**C4B63_81g40 (RNA helicase), Trypanosoma cruzi**

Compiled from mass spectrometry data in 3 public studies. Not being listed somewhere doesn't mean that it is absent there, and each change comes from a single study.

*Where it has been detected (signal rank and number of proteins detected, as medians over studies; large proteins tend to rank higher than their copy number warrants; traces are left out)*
cultured cells  rank 1800 of 3200 (1 study)

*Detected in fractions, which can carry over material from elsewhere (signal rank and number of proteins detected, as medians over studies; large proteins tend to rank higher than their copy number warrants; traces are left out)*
cultured cells, soluble fraction  rank 490 of 2000 (1 study)

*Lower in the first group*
metacyclic trypomastigotes vs epimastigotes — Trypanosoma cruzi Sylvio X10 metacyclic trypomastigotes purified from culture vs Trypanosoma cruzi Sylvio X10 epimastigotes from axenic culture — 4.9-fold (n=4)
amastigotes vs epimastigotes — Trypanosoma cruzi Sylvio X10 amastigotes purified from infected H9-C2 cardiomyocyte cultures vs Trypanosoma cruzi Sylvio X10 epimastigotes from axenic culture — 5.4-fold (n=4)

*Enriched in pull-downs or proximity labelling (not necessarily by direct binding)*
eIF4E3-GFP pull-down vs GFP alone, nutritional stress — tag pull-downs from Trypanosoma cruzi Dm28c epimastigotes expressing GFP-tagged proteins — quantified only in E3-GFP stress (n=3)